# nccrp1 (F-box only protein 50) in Danio rerio

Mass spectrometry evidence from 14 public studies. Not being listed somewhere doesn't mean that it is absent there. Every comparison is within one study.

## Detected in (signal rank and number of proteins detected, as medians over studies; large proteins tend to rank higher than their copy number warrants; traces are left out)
* gastrointestinal tract  rank 51 of 1700 (1 study)
* embryo  rank 490 of 5700 (2 studies, 360 to 620)
* medulla oblongata  rank 210 of 580 (1 study)
* atrium  rank 720 of 5300 (1 study)
* ventricle  rank 720 of 5000 (1 study)
* retina  rank 390 of 1300 (1 study)
* sperm  rank 800 of 4700 (1 study)
* eye  rank 750 of 2700 (1 study)
* liver  rank 1100 of 5200 (1 study)
* brain  rank 460 of 800 (1 study)
* larval trunk  rank 1300 of 5700 (1 study)
* tectum and habenula  rank 460 of 720 (1 study)
* larva  rank 1400 of 6000 (1 study)
* endothelial cells  rank 1100 of 2000 (1 study)

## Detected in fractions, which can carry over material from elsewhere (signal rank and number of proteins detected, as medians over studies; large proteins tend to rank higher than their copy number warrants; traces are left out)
* lens, cortex  rank 300 of 1600 (1 study)
* lens, nucleus  rank 440 of 1500 (1 study)